**MXRA5 (Matrix-remodeling-associated protein 5), Homo sapiens [Q9NR99]**

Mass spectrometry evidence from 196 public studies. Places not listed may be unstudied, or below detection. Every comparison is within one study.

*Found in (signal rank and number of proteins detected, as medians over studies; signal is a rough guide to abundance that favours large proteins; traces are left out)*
HFFF2 cells: no. 44 of 6700 (1 study)
pleura: no. 120 of 5500 (1 study)
foreskin fibroblasts: no. 180 of 7200 (1 study)
inner annulus fibrosus: no. 88 of 970 (1 study)
nucleus pulposus: no. 88 of 830 (1 study)
NP/inner annulus fibrosus: no. 97 of 990 (1 study)
HFFF-TERT fibroblasts (Homo sapiens with Human betaherpesvirus 5): no. 290 of 7000 (2 studies, 150 to 430)
small airway: no. 190 of 2600 (1 study)
fibroblasts (Homo sapiens with Human betaherpesvirus 5): no. 340 of 6900 (1 study)
pancreatic tumor stroma: no. 180 of 1900 (1 study)
mitral valve: no. 220 of 3000 (1 study)
midbrain organoids: no. 340 of 6300 (1 study)
fibroblasts (Homo sapiens with Murine respirovirus): no. 380 of 7300 (1 study)
HFFF-TERT fibroblasts: no. 380 of 6900 (2 studies, 240 to 530)
mesangial cells: no. 380 of 6800 (1 study)
fibroblasts: no. 410 of 6800 (3 studies, 260 to 1300)
outer annulus fibrosus: no. 200 of 1500 (1 study)
lentoid bodies: no. 490 of 8700 (1 study)
sonicate fluid: no. 310 of 2700 (1 study)
epithelium overlying fibroblastic foci: no. 300 of 2500 (1 study)
alveoli: no. 240 of 1400 (1 study)
HFFF-TERT fibroblasts (Homo sapiens with Vaccinia virus): no. 590 of 6900 (2 studies, 420 to 750)
semen: no. 210 of 720 (1 study)
pancreatic tumor: no. 610 of 5100 (4 studies, 380 to 920)
sperm: no. 580 of 4000 (3 studies, 510 to 1200)
dental pulp stem cells: no. 600 of 4400 (1 study)
Tig120 fibroblasts: no. 600 of 3500 (1 study)
aortic valve: no. 650 of 3800 (1 study)
dermal fibroblasts: no. 840 of 5700 (5 studies, 360 to 1600)
amniotic fluid: no. 510 of 1700 (2 studies, 430 to 600)
fibroblastic foci: no. 560 of 2000 (2 studies, 460 to 670)
breast: no. 1000 of 5900 (3 studies, 1000 to 3200)
HFFF-TERT fibroblasts (Homo sapiens with human cytomegalovirus): no. 1100 of 5800 (1 study)
head and neck squamous cell carcinoma tumor: no. 1400 of 9200 (1 study)
thoracic aorta: no. 1200 of 6800 (1 study)
articular cartilage: no. 940 of 3800 (2 studies, 320 to 1600)
cerebral organoids: no. 1200 of 6100 (3 studies, 750 to 3800)
nasal mucosa: no. 1100 of 4000 (1 study)
iPSC-derived skeletal muscle cells: no. 570 of 1200 (1 study)
HFF-1 cells: no. 1400 of 7200 (2 studies, 690 to 2200)
metastatic pancreatic ductal adenocarcinoma tumor: no. 1500 of 7000 (1 study)
breast tumor: no. 1100 of 3700 (6 studies, 580 to 2300)
MRC-5 cells: no. 1400 of 5900 (1 study)
urine: no. 880 of 2200 (3 studies, 650 to 1200)
ovarian carcinoma: no. 1200 of 4400 (1 study)
exocrine pancreas parenchyma: no. 1500 of 5900 (1 study)
aqueous humor: no. 760 of 1500 (2 studies, 400 to 1100)
MRC-5 cells (Homo sapiens with Simian adenovirus Y25 with Severe acute respiratory syndrome coronavirus 2): no. 1500 of 5900 (1 study)
BJ-5ta cells: no. 1600 of 6400 (1 study)
pancreatic stroma: no. 910 of 2000 (1 study)
synovial membrane: no. 1700 of 7000 (1 study)
tumor: no. 1600 of 6200 (1 study)
gastric tumor stroma: no. 820 of 1500 (1 study)
menstrual blood-derived mesenchymal stem cells: no. 780 of 1300 (1 study)
oral squamous cell carcinoma tissue: no. 900 of 1700 (1 study)
iPSC-derived astrocytes (Homo sapiens with JC polyomavirus): no. 1900 of 7600 (1 study)
choroid plexus organoids: no. 1700 of 6300 (1 study)
carotid artery: no. 1000 of 2200 (1 study)
iPSC-derived cardioids: no. 1500 of 4600 (1 study)
lung: no. 2100 of 8800 (3 studies, 1200 to 3700)
HFF-1 cells (Homo sapiens with Human betaherpesvirus 5): no. 1600 of 5100 (1 study)
drain fluid: no. 790 of 1100 (1 study)
skin fibroblasts: no. 1600 of 4300 (6 studies, 390 to 2400)
BT-549 cells: no. 2100 of 7500 (1 study)
thyroid: no. 1100 of 1900 (1 study)
peripheral blood leukemia cells: no. 1800 of 5500 (1 study)
oral squamous cell carcinoma: no. 1700 of 4600 (1 study)
astrocytes: no. 1900 of 5600 (1 study)
colorectal tumor: no. 1600 of 4000 (5 studies, 1300 to 4000)
carotid atherosclerotic plaque: no. 1700 of 4400 (1 study)
lung tumor: no. 2000 of 5700 (4 studies, 1100 to 4900)
thyroid gland: no. 1700 of 4100 (2 studies, 1600 to 1800)
gastric tumor tissue immune cells: no. 1100 of 1600 (1 study)
skeletal muscle fibers: no. 1600 of 3200 (1 study)
honeycomb cyst airway: no. 1600 of 3500 (1 study)
placenta barrier model: no. 2300 of 7000 (1 study)
heart: no. 1900 of 4400 (2 studies, 1500 to 2200)
craniopharyngioma: no. 2100 of 5300 (1 study)
ovarian tumor: no. 2700 of 8100 (2 studies, 770 to 4700)
astrocytes (Homo sapiens with Human immunodeficiency virus 1 with Severe acute respiratory syndrome coronavirus 2): no. 2400 of 5600 (1 study)
esophagus: no. 2500 of 5800 (3 studies, 2000 to 3100)
embryoid bodies: no. 3100 of 9000 (1 study)
pancreatic neuroendocrine neoplasm: no. 2800 of 7000 (1 study)
SCC13 cells: no. 2200 of 4400 (1 study)
astrocytes (Homo sapiens with Severe acute respiratory syndrome coronavirus 2): no. 2500 of 5600 (1 study)
liver metastasis: no. 3000 of 7000 (1 study)
brainstem organoids: no. 2000 of 3000 (1 study)
teratoma: no. 2100 of 3400 (1 study)
iPSC-derived astrocytes: no. 3000 of 6900 (3 studies, 2100 to 3800)
skin: no. 2500 of 4700 (5 studies, 310 to 3400)
SK-N-SH cells (Homo sapiens with Severe acute respiratory syndrome coronavirus 2): no. 2500 of 4600 (1 study)
colon: no. 2600 of 4800 (3 studies, 280 to 2700)
fibroblasts (Homo sapiens with human cytomegalovirus): no. 3200 of 6600 (1 study)
left atrium: no. 2800 of 5300 (1 study)
bile duct: no. 2700 of 4600 (1 study)
proximal tubular epithelial cells: no. 3300 of 6400 (1 study)
BT-20 cells: no. 3700 of 8100 (1 study)
pancreas: no. 3300 of 6400 (2 studies, 2900 to 3700)
Burkitt lymphoma tumor: no. 3100 of 4900 (1 study)
left ventricle: no. 3700 of 6700 (2 studies, 3500 to 3800)
vertebra: no. 3400 of 5700 (1 study)
embryonic stem cells: no. 4300 of 9000 (1 study)
skin organoid epidermis: no. 3900 of 7100 (1 study)
colon mucosa: no. 3200 of 4900 (1 study)
melanoma: no. 4000 of 7300 (1 study)
gingival fibroblasts (Homo sapiens with Human alphaherpesvirus 1): no. 3400 of 5200 (1 study)
mesenchymal stem cells: no. 3800 of 6300 (1 study)
liver: no. 3900 of 6300 (2 studies, 2500 to 5300)
iPSC-derived neurons: no. 4100 of 6600 (1 study)
organotypic epidermis: no. 4200 of 6700 (1 study)
KYSE-270 cells: no. 5000 of 8300 (1 study)
SW1990 cells: no. 4900 of 7000 (1 study)

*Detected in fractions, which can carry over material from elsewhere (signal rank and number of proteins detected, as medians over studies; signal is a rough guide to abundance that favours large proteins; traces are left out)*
lung fibroblasts, extracellular matrix: no. 42 of 850 (1 study)
HaCaT cells, culture medium: no. 65 of 1200 (2 studies, 39 to 91)
dental pulp stem cells, culture medium: no. 100 of 2300 (1 study)
HFFF-TERT fibroblasts, cell surface: no. 130 of 1900 (2 studies, 16 to 250)
adipose-derived stem cells, culture medium: no. 87 of 700 (1 study)
dermal fibroblasts, culture medium: no. 150 of 1500 (2 studies, 93 to 200)
HF-TERT fibroblasts, cell surface (Homo sapiens with human cytomegalovirus): no. 170 of 1700 (1 study)
vascular smooth muscle cells, extracellular matrix: no. 93 of 480 (1 study)
fibroblasts, nucleus: no. 360 of 6600 (1 study)
fibroblasts, nucleus (Homo sapiens with Murine respirovirus): no. 360 of 6600 (1 study)
dermal fibroblasts, extracellular matrix: no. 170 of 1400 (1 study)
mesenchymal stromal cells, extracellular vesicles: no. 230 of 2200 (1 study)
iPSC-derived cardiac fibroblast matrix, decellularized extracellular matrix: no. 370 of 5700 (1 study)
breast fibroblasts, extracellular vesicles: no. 170 of 1100 (1 study)
ASC52telo cells, extracellular vesicles: no. 320 of 3700 (1 study)
bone marrow mesenchymal stromal cells, culture medium: no. 230 of 1900 (1 study)
neuroblastoma xenograft, plasma membrane: no. 360 of 4400 (1 study)
stem cells from human exfoliated deciduous teeth, culture medium: no. 260 of 2100 (1 study)
fibroblasts, organelles (Homo sapiens with Murine respirovirus): no. 480 of 6700 (1 study)
fibroblasts, organelles: no. 510 of 6700 (1 study)
breast, extracellular matrix: no. 150 of 540 (1 study)
seminal plasma, extracellular vesicles: no. 210 of 720 (1 study)
PANC-1 cells, culture medium: no. 310 of 1200 (1 study)
keratinocytes, culture medium: no. 330 of 1400 (2 studies, 220 to 440)
trophectoderm stem cells, extracellular vesicles: no. 460 of 2300 (1 study)
HNSCC cell lines, culture medium: no. 690 of 3000 (1 study)
nasal epithelial cells, mucus: no. 840 of 4000 (1 study)
amniotic fluid, extracellular vesicles: no. 870 of 4100 (2 studies, 810 to 940)
myotubes, culture medium: no. 710 of 2500 (1 study)
bronchial epithelial cells, mucus: no. 990 of 4000 (1 study)
iPSC-derived astrocytes, extracellular vesicles: no. 990 of 3600 (1 study)
HBEC34-KT cells, culture medium: no. 1200 of 5000 (1 study)
fibroblasts, cytosol: no. 1600 of 6100 (1 study)
fibroblasts, cytosol (Homo sapiens with Murine respirovirus): no. 1700 of 5900 (1 study)

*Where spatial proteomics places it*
nucleus (UniProt gives secreted): NCI-H1568 cells

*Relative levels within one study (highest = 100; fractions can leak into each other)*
HCC70 cells 100, SK-BR-3 cells 22, HCC1954 cells 22, HCC1187 cells 21, down to BT-549 cells 15
CAL-51 cells 100, MDA-MB-157 cells 85, SUM149PT cells 28, BT-20 cells 26, down to MCF7 cells 17
foreskin fibroblasts 100, embryoid bodies 12, induced pluripotent stem cells 11
foreskin fibroblasts 100, embryoid bodies 50, embryonic stem cells 28
foreskin fibroblasts 100, embryoid bodies 69, embryonic stem cells 37

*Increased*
human 1BR3-hTERT immortalized fibroblasts; 6 Gy irradiation (48 h) vs untreated, in PBRM1 knockout cells: 1.8× (n=2)
aortic valve tissue from human patients; severe calcific aortic stenosis vs non-stenotic controls: 1.5× (n=9)
human ASC/TERT1 adipose-derived mesenchymal stem cells carrying an empty vector; osteogenic induction for 14 days vs growth medium (day 0), mock control cells: 3.7× (n=3)
surgically resected breast tissue from patients with triple-negative breast cancer; triple-negative breast tumor vs matched adjacent non-tumor tissue: 3.8× (n=9)
colon tissue from colorectal cancer patients; colorectal cancer tumor vs adjacent normal tissue: 2.9× (n=45)
embryoid bodies differentiated from human H9 embryonic stem cells vs human H9 embryonic stem cells; embryoid body differentiation vs undifferentiated stem cells: 1.7× (n=3)
embryoid bodies differentiated from human HS980 embryonic stem cells vs human HS980 embryonic stem cells; embryoid body differentiation vs undifferentiated stem cells: 1.9× (n=3)
NP-40-soluble fraction of human IMR90 lung fibroblasts; replicative senescent vs proliferative, both ATP-supplemented: quantified only in Senescent ATP (n=4)
total lysate of human IMR90 lung fibroblasts; replicative senescent vs proliferative: quantified only in Senescent (n=4)
human IMR90 lung fibroblasts; replicative senescence vs proliferative: quantified only in Senescent (n=4)
infrarenal abdominal aorta tissue from human adults; aneurysm tissue without thrombus vs control aorta: 3.9× (n=5)
lung tissue of non-small cell lung cancer patients; lung tumor vs normal tumor-adjacent tissue: 3.2× (n=25)
conditioned medium of immortalized Duchenne muscular dystrophy human myotubes; TGFb1 (20 ng/ml, 5 h) vs untreated, both with control siRNA: 4.7× (n=3)
conditioned medium of immortalized Duchenne muscular dystrophy human myotubes; TGFb1 (20 ng/ml, 5 h) vs untreated, both with SETDB1 knockdown: 6.7× (n=3)
human PANC-1 pancreatic cancer cells; RMC-7977 (24 h) vs DMSO: 2.1× (n=3)
human PANC-1 pancreatic cancer cells; RMC-7977 (168 h) vs DMSO: 2.6× (n=3)
formalin-fixed paraffin-embedded pancreas tissue from people; pancreatic ductal adenocarcinoma vs normal: quantified only in ductal adenocarcinoma (n=9)
conditioned medium of placenta-derived mesenchymal stromal cells from human donors; IL-1β priming vs unprimed: 2.2× (n=3)
full-thickness skin biopsies from leg wounds of healthy older adults; 2 days after wounding vs 1 day after wounding: 1.6× (n=14)
full-thickness skin biopsies from leg wounds of healthy older adults; 7 days after wounding vs 1 day after wounding: 1.5× (n=14)

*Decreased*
conditioned medium of human adipocytes differentiated in culture from adipose-derived stem cells; HSL siRNA knockdown vs control GFP siRNA: 2.7× (n=8)
albumin-depleted amniotic fluid from pregnant women; about 26 weeks vs about 20 weeks of gestation: 1.9× (n=7)
albumin-depleted amniotic fluid from pregnant women; about 31-33 weeks vs about 20 weeks of gestation: 2.2× (n=7)
extracellular vesicles isolated from human amniotic fluid; term vs second trimester gestation: 5.7× (n=6)
primary human brain astrocytes cultured from healthy cortical tissue; SARS-CoV-2 infection vs mock: 1.7× (n=3)
extracellular matrix purified from cultured human dermal fibroblasts with inducible shRNA, treated with sorbitol; doxycycline-induced anti-PRSS35 shRNA vs anti-PRSS35 shRNA without doxycycline (DMSO): 1.7× (n=3)
normal human dermal fibroblasts cultured in vitro; conversion into adipocyte-like cells vs non-converted fibroblasts: 3.5× (n=6)
human HFF-1 foreskin fibroblasts; HCMV infection (48 h) vs mock, in wild-type cells: 2.9× (n=4)
human HFF-1 foreskin fibroblasts; HCMV infection (72 h) vs mock, in wild-type cells: 5.8× (n=4)
human HFF-1 foreskin fibroblasts; HCMV infection (48 h) vs mock, in ZAP knockout cells: 2.4× (n=4)
human HFF-1 foreskin fibroblasts; HCMV infection (72 h) vs mock, in ZAP knockout cells: 4.8× (n=4)
human HFFF-TERT fibroblasts; vaccinia virus 6 h vs 18 h mock: 1.4× (n=3)
human HFFF-TERT fibroblasts; vaccinia virus 12 h vs 18 h mock: 1.5× (n=3)
human HFFF-TERT fibroblasts; vaccinia virus 18 h vs 18 h mock: 1.4× (n=3)
human HFFF-TERT telomerase-immortalised foreskin fibroblasts; MVA infection (12 h) vs mock-infected: 1.5× (n=2)
human induced pluripotent stem cells 201B7 vs human dermal fibroblasts HDF1388 in culture; iPSC 201B7 vs parental dermal fibroblasts: quantified only in Fibroblasts (n=3)
human induced pluripotent stem cell-derived retinal pigment epithelium monolayers; 12 h after enzymatic dissociation vs undissociated monolayer: 2.5× (n=3)
human induced pluripotent stem cell-derived retinal pigment epithelium monolayers; 48 h after enzymatic dissociation vs undissociated monolayer: 1.6× (n=3)
sonicate fluid from arthroplasty components removed at revision surgery from people; periprosthetic joint infection vs non-infectious arthroplasty failure: 2.7× (n=24)
urine of people in living kidney transplantation; recipients 4 weeks after transplantation vs donors before transplantation: 1.8× (n=23)
tissue-engineered human veins; reconditioning with whole blood vs decellularized: 2× (n=15)

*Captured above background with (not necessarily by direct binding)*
StcE E447D mucin pull-downs from human SK-BR-3 breast cancer cell lysate vs human SK-BR-3 breast cancer cell lysate; StcE E447D pull-down vs unenriched lysate: 3200× (n=3)

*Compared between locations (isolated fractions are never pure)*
Homo sapiens ascites; EV-rich SEC fraction vs bulk protein SEC fraction: 2.9× higher (n=12)
archival FFPE triple-negative breast cancer tissue, laser-microdissected cellular neighborhoods; immune-enriched vs tumor-enriched cellular neighborhood: 2.3× higher (n=4)
Homo sapiens culture medium; CAF secretome vs colorectal cancer cell secretome: 3.5× higher (n=9)
Homo sapiens; fibroblastic focus vs adjacent alveoli: quantified only in Fibroblastic focus (n=6)
Homo sapiens; fibroblasts vs iPSCs: 8.6× higher (n=3)
Homo sapiens; foreskin fibroblasts vs H9 embryonic stem cells: 3.5× higher (n=3)
Homo sapiens; foreskin fibroblasts vs HS980 embryonic stem cells: 2.7× higher (n=3)
Homo sapiens; tumor cell regions vs cancer-associated fibroblast regions: 2.4× lower (n=3)
Homo sapiens; stroma vs tumor epithelium: 41× higher (n=15)
Homo sapiens; subacromial bursa vs supraspinatus tendon: 2.8× lower (n=7)